TG 18:1_22:1_22:4

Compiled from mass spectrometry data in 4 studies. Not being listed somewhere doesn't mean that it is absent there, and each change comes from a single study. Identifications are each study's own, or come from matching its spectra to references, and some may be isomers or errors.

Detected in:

liver (Mus musculus)  2 studies
MIA PaCa-2 cells (Homo sapiens)  1 study
liver tumor (Mus musculus)  1 study

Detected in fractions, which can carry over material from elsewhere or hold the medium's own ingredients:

skeletal muscle, mitochondria (Mus musculus)  1 study

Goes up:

hepatocyte-specific Fitm2 knockout vs floxed control [liver of chow-fed mice]: 1.6x (n=5)